Equus caballus TECR (very-long-chain enoyl-CoA reductase)

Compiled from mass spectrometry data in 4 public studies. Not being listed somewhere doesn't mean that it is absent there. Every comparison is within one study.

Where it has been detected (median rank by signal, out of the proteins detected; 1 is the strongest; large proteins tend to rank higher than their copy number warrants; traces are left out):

  deep digital flexor tendon [rank 1100 of 3900 (1 study)]
  superficial digital flexor tendon [rank 1700 of 4600 (1 study)]
  common digital extensor tendon [rank 1600 of 3800 (1 study)]
  articular cartilage [rank 1600 of 3000 (1 study)]
  myofibroblasts [rank 1900 of 3200 (1 study)]
  right atrium [rank 2400 of 4800 (1 study)]
  left ventricle [rank 2700 of 4500 (1 study)]
  right ventricle [rank 2800 of 4600 (1 study)]
  left atrium [rank 2800 of 4500 (1 study)]

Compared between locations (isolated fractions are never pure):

  deep digital flexor tendon vs common digital extensor tendon — Equus caballus — 1.8-fold higher (n=19)